phospholipid:diacylglycerol acyltransferase (Os09g0444200) in Oryza sativa [Q67U60]

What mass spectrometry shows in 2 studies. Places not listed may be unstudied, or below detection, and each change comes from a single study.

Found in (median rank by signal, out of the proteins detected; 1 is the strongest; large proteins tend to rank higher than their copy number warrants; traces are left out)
  shoot  rank 1500 of 4300 (1 study)
  shoot (Oryza sativa with Rhizoctonia solani)  rank 1600 of 4300 (1 study)
  leaf  rank 4300 of 6200 (1 study)

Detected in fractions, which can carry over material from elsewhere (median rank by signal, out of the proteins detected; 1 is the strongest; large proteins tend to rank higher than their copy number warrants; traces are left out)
  shoot, extracellular vesicles (Oryza sativa with Rhizoctonia solani)  rank 740 of 3300 (1 study)
  shoot, extracellular vesicles  rank 860 of 3900 (1 study)